Title: Proteins of raw ascites fluid from mice with intraperitoneal ID8 ovarian tumours [1-265 of 1063]

Ascites fluid was collected from mice bearing intraperitoneal tumours of ID8 Trp53-/- ovarian cancer cells and cleared of cells and debris by low- and medium-speed centrifugation. The fluid was then lysed and digested without any vesicle enrichment and analysed by data-independent acquisition proteomics, serving as the unenriched reference for bead-based vesicle capture.

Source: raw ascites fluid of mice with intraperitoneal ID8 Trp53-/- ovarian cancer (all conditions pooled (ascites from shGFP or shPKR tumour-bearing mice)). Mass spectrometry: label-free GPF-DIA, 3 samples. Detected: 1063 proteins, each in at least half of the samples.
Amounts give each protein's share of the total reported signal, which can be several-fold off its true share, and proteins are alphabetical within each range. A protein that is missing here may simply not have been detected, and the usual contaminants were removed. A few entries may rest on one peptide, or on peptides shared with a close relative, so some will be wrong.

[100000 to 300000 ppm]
  Alb (Albumin)

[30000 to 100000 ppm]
  Apoa1 (Apolipoprotein A-I)
  Ighg1 (Ig gamma-1 chain C region secreted form)
  Igkc (Immunoglobulin kappa constant)
  Kng1 (Kininogen-1)
  Tf (Serotransferrin)

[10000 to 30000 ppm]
  C3 (Complement C3)
  Ces1c (Carboxylesterase 1C)
  Hbb-b1 (Hemoglobin subunit beta-1)
  Hpx (Hemopexin)
  Pzp (Pregnancy zone protein)
  Serpina1c (Alpha-1-antitrypsin 1-3)
  Serpina1d (Alpha-1-antitrypsin 1-4)
  Serpina1e (Alpha-1-antitrypsin 1-5)
  Serpina3k (Serine protease inhibitor A3K)
  Ttr (Transthyretin)

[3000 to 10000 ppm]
  Ahsg (Alpha-2-HS-glycoprotein)
  Apoa2 (Apolipoprotein A-II)
  Apoa4 (Apolipoprotein A-IV)
  Cfb (Complement factor B)
  Clu (Clusterin)
  Cp (Ceruloplasmin)
  F2 (Prothrombin)
  Fetub (Fetuin-B)
  Fga (Fibrinogen alpha chain)
  Fgb (Fibrinogen beta chain)
  Fn1 (Fibronectin)
  Gc (Vitamin D-binding protein)
  Gsn (Gelsolin)
  Hba (Hemoglobin subunit alpha)
  Hrg (Histidine-rich glycoprotein)
  Ighg/Ighg2a (Ig gamma-2A chain C region, A allele)
  Ighg2b (Immunoglobulin heavy constant gamma 2B)
  Ighm (Immunoglobulin heavy constant mu)
  Ighv1-62-3/Ighv1-72 (Ig heavy chain V region 1-62-3)
  Igkv6-17 (Immunoglobulin kappa chain variable 6-17)
  Itih2 (Inter-alpha-trypsin inhibitor heavy chain H2)
  Itih3 (Inter-alpha-trypsin inhibitor heavy chain H3)
  Itih4 (Inter alpha-trypsin inhibitor, heavy chain 4)
  Jchain (Immunoglobulin J chain)
  Mug1 (Murinoglobulin-1)
  P01631 (Ig kappa chain V-II region 26-10)
  P01638 (Ig kappa chain V-V region L6)
  P01644 (Ig kappa chain V-V region HP R16.7)
  P01649 (Ig kappa chain V-V regions)
  P01654 (Ig kappa chain V-III region PC 2880/PC 1229)
  P01660 (Ig kappa chain V-III region PC 3741/TEPC 111)
  P01674 (Ig kappa chain V-III region PC 2154)
  P01680 (Ig kappa chain V-IV region S107B)
  P01864 (Ig gamma-2A chain C region secreted form)
  P01878 (Ig alpha chain C region)
  P03977 (Ig kappa chain V-III region 50S10.1)
  P03987 (Ig gamma-3 chain C region)
  P06330 (Ig heavy chain V region AC38 205.12)
  Pdia4 (Protein disulfide-isomerase A4)
  Plg (Plasminogen)
  Serpina1b (Alpha-1-antitrypsin 1-2)
  Serpina3n (Serine protease inhibitor A3N)
  Serpinc1 (Antithrombin-III)
  Serpinf2 (Alpha-2-antiplasmin)

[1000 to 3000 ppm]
  Actb/Actg1 (Actin, cytoplasmic 1)
  Adipoq (Adiponectin)
  Afm (Afamin)
  Agt (Angiotensinogen)
  Ambp (Protein AMBP)
  Apcs (Serum amyloid P-component)
  Apoe (Apolipoprotein E)
  Apoh (Beta-2-glycoprotein 1)
  Azgp1 (Zinc-alpha-2-glycoprotein)
  C1s1 (Complement C1s-1 subcomponent)
  C4b (Complement C4-B)
  Ca2 (Carbonic anhydrase 2)
  Camsap2 (Calmodulin-regulated spectrin-associated protein 2)
  Cfd (Complement factor D)
  Cfh (Complement factor H)
  Cfi (Complement factor I)
  Cpb2 (Carboxypeptidase B2)
  Cpn2 (Carboxypeptidase N subunit 2)
  Ecm1 (Extracellular matrix protein 1)
  Fgg (Fibrinogen gamma chain)
  Gpld1 (Phosphatidylinositol-glycan-specific phospholipase D)
  Gpx3 (Glutathione peroxidase 3)
  Hp (Haptoglobin)
  Ighv1-84 (Immunoglobulin heavy variable 1-84)
  Igkv12-41 (Immunoglobulin kappa chain variable 12-41)
  Inhca (Inhibitor of carbonic anhydrase)
  Itih1 (Inter-alpha-trypsin inhibitor heavy chain H1)
  Lum (Lumican)
  Map3k2 (Mitogen-activated protein kinase kinase kinase 2)
  Orm1 (Alpha-1-acid glycoprotein 1)
  P01671 (Ig kappa chain V-III region PC 7175)
  P01723 (Ig lambda-1 chain V region)
  P01741 (Ig heavy chain V region)
  P01806 (Ig heavy chain V region 441)
  P18528 (Ig heavy chain V region 6.96)
  Pltp (Phospholipid transfer protein)
  Pon1 (Serum paraoxonase/arylesterase 1)
  Qsox1 (Sulfhydryl oxidase 1)
  Serpina3m (Serine protease inhibitor A3M)
  Serpina6 (Corticosteroid-binding globulin)
  Serpind1 (Heparin cofactor 2)
  Serping1 (Plasma protease C1 inhibitor)
  Srrm2 (Serine/arginine repetitive matrix protein 2)
  Vtn (Vitronectin)

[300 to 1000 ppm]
  Aldoa (Fructose-bisphosphate aldolase A)
  Amy2a5 (Pancreatic alpha-amylase 2a5)
  Apob (Apolipoprotein B-100)
  Apom (Apolipoprotein M)
  C1qb (Complement C1q subcomponent subunit B)
  C1qc (Complement C1q subcomponent subunit C)
  C5 (Complement C5)
  C8a (Complement component C8 alpha chain)
  C8b (Complement component C8 beta chain)
  C8g (Complement component C8 gamma chain)
  Caprin1 (Caprin-1)
  Cd5l (CD5 antigen-like)
  Col1a1 (Collagen alpha-1(I) chain)
  Cpn1 (Carboxypeptidase N catalytic chain)
  Crp (C-reactive protein)
  Eef1a1 (Elongation factor 1-alpha 1)
  Egfr (Epidermal growth factor receptor)
  F10 (Coagulation factor X)
  Fbln2 (Fibulin-2)
  H2-Q10 (H-2 class I histocompatibility antigen, Q10 alpha chain)
  Hsp90ab1 (Heat shock protein HSP 90-beta)
  Hspg2 (Basement membrane-specific heparan sulfate proteoglycan core protein)
  Hydin (Hydrocephalus-inducing protein)
  Igfals (Insulin-like growth factor-binding protein complex acid labile subunit)
  Igkv5-48 (Immunoglobulin kappa variable 5-48)
  Igkv9-120 (Immunoglobulin kappa chain variable 9-120)
  Ipo11 (Importin-11)
  Klkb1 (Plasma kallikrein)
  Lcat (Phosphatidylcholine-sterol acyltransferase)
  Ldha (L-lactate dehydrogenase A chain)
  Lifr (Leukemia inhibitory factor receptor)
  Map1b (Microtubule-associated protein 1B)
  Mbl2 (Mannose-binding protein C)
  Mnat1 (CDK-activating kinase assembly factor MAT1)
  Msln (Mesothelin)
  Orm2 (Alpha-1-acid glycoprotein 2)
  P01636 (Ig kappa chain V-V region MOPC 149)
  P01643 (Ig kappa chain V-V region MOPC 173)
  P01675 (Ig kappa chain V-VI region XRPC 44)
  P01750 (Ig heavy chain V region 102)
  P01801 (Ig heavy chain V-III region J606)
  P01843 (Ig lambda-1 chain C region)
  P04940 (Ig kappa chain V-VI region NQ2-17.4.1)
  P04945 (Ig kappa chain V-VI region NQ2-6.1)
  Pcolce (Procollagen C-endopeptidase enhancer 1)
  Pkm (Pyruvate kinase PKM)
  Pla2g7 (Platelet-activating factor acetylhydrolase)
  Prdx2 (Peroxiredoxin-2)
  Prrc2c (Protein PRRC2C)
  Psap (Prosaposin)
  Rbp4 (Retinol-binding protein 4)
  Sec16a (Protein transport protein Sec16A)
  Serpina10 (Protein Z-dependent protease inhibitor)
  Serpina3f (Serine protease inhibitor A3F)
  Serpinf1 (Pigment epithelium-derived factor)
  Sparcl1 (SPARC-like protein 1)
  Spp1 (Osteopontin)
  Tfrc (Transferrin receptor protein 1)
  Tmprss13 (Transmembrane protease serine 13)
  Tuba4a (Tubulin alpha-4A chain)
  Ubr5 (E3 ubiquitin-protein ligase UBR5)

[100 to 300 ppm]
  Abcc10 (ATP-binding cassette sub-family C member 10)
  Acaca (Acetyl-CoA carboxylase 1)
  Adcy2 (Adenylate cyclase type 2)
  Afg2a (ATPase family gene 2 protein homolog A)
  Apoc1 (Apolipoprotein C-I)
  Apoc3 (Apolipoprotein C-III)
  Apod (Apolipoprotein D)
  B2m (Beta-2-microglobulin)
  Blvrb (Flavin reductase (NADPH))
  C1qa (Complement C1q subcomponent subunit A)
  C1ra (Complement C1r-A subcomponent)
  C9 (Complement component C9)
  Calm1/Calm2/Calm3 (Calmodulin-1)
  Cd44 (CD44 antigen)
  Cela1 (Chymotrypsin-like elastase family member 1)
  Cela2a (Chymotrypsin-like elastase family member 2A)
  Ces1 (Liver carboxylesterase 1)
  Cfp (Properdin)
  Col1a2 (Collagen alpha-2(I) chain)
  Col3a1 (Collagen alpha-1(III) chain)
  Cpq (Carboxypeptidase Q)
  Csf1r (Macrophage colony-stimulating factor 1 receptor)
  Ctse (Cathepsin E)
  Diaph2 (Protein diaphanous homolog 2)
  Eno1 (Alpha-enolase)
  Enpp2 (Autotaxin)
  F12 (Coagulation factor XII)
  F13a1 (Coagulation factor XIII A chain)
  Fbln1 (Fibulin-1)
  Fbxo44 (F-box only protein 44)
  Fcn1 (Ficolin-1)
  Fth1 (Ferritin heavy chain)
  Ftl1 (Ferritin light chain 1)
  Gapdh (Glyceraldehyde-3-phosphate dehydrogenase)
  Gm2a (Ganglioside GM2 activator)
  Gp1ba (Platelet glycoprotein Ib alpha chain)
  H2-D1 (H-2 class I histocompatibility antigen, D-K alpha chain)
  H2bc7/H2bc3/H2bc12/… (Histone H2B type 1-F/J/L)
  Hspa8 (Heat shock cognate 71 kDa protein)
  Htra1 (Serine protease HTRA1)
  Icam1 (Intercellular adhesion molecule 1)
  Ide (Insulin-degrading enzyme)
  Ifnar2 (Interferon alpha/beta receptor 2)
  Igkv7-33 (Ig kappa chain V-I region S107A)
  Iglc2 (Ig lambda-2 chain C region)
  Il1rap (Interleukin-1 receptor accessory protein)
  Kdm5a (Lysine-specific demethylase 5A)
  Lbp (Lipopolysaccharide-binding protein)
  Ldhb (L-lactate dehydrogenase B chain)
  Lgals1 (Galectin-1)
  Ltbp4 (Latent-transforming growth factor beta-binding protein 4)
  Man1a1 (Mannosyl-oligosaccharide 1,2-alpha-mannosidase IA)
  Mars1 (Methionine--tRNA ligase, cytoplasmic)
  Masp2 (Mannan-binding lectin serine protease 2)
  Mbl1 (Mannose-binding protein A)
  Mdh1 (Malate dehydrogenase, cytoplasmic)
  Msn (Moesin)
  Mst1 (Hepatocyte growth factor-like protein)
  Mug2 (Murinoglobulin-2)
  Mup2 (Major urinary protein 2)
  Nbl1 (Neuroblastoma suppressor of tumorigenicity 1)
  Ncam1 (Neural cell adhesion molecule 1)
  Nme2 (Nucleoside diphosphate kinase B)
  Nucb1 (Nucleobindin-1)
  P01630 (Ig kappa chain V-II region 7S34.1)
  P01662 (Ig kappa chain V-III region ABPC 22/PC 9245)
  P01672 (Ig kappa chain V-III region PC 7940)
  P01728 (Immunoglobulin lambda variable 2)
  P01787 (Ig heavy chain V regions TEPC 15/S107/HPCM1/HPCM2/HPCM3)
  P18525 (Ig heavy chain V region 5-84)
  P18526 (Ig heavy chain V region 345)
  P84750 (Ig kappa chain V region Mem5)
  Pfn1 (Profilin-1)
  Pgk1 (Phosphoglycerate kinase 1)
  Pglyrp2 (N-acetylmuramoyl-L-alanine amidase)
  Plb1 (Phospholipase B1, membrane-associated)
  Pnlip (Pancreatic triacylglycerol lipase)
  Postn (Periostin)
  Ppia (Peptidyl-prolyl cis-trans isomerase A)
  Prdx1 (Peroxiredoxin-1)
  Pros1 (Vitamin K-dependent protein S)
  Proz (Vitamin K-dependent protein Z)
  Prss56 (Serine protease 56)
  Rp1l1 (Retinitis pigmentosa 1-like 1 protein)
  Saa1 (Serum amyloid A-1 protein)
  Saa4 (Serum amyloid A-4 protein)
  Sod1 (Superoxide dismutase [Cu-Zn])
  Sod3 (Extracellular superoxide dismutase [Cu-Zn])
  Tgfbi (Transforming growth factor-beta-induced protein ig-h3)
  Thbs1 (Thrombospondin-1)
  Thbs4 (Thrombospondin-4)
  Tomt (Transmembrane O-methyltransferase homolog)
  Tuba1a (Tubulin alpha-1A chain)
  Tubb5 (Tubulin beta-5 chain)
  Ubb/Ubc/Rps27a/… (Polyubiquitin-B)
  Vcam1 (Vascular cell adhesion protein 1)
  Vcp (Transitional endoplasmic reticulum ATPase)
  Ywhae (14-3-3 protein epsilon)
  Ywhag (14-3-3 protein gamma)
  Zc3h8 (Zinc finger CCCH domain-containing protein 8)

The profile resembles plasma, led by albumin, serotransferrin, apolipoprotein A-I, immunoglobulins and serine protease inhibitors of the alpha-1-antitrypsin family. Hemoglobin alpha and beta chains rank among the more intense proteins, indicating some blood in the fluid.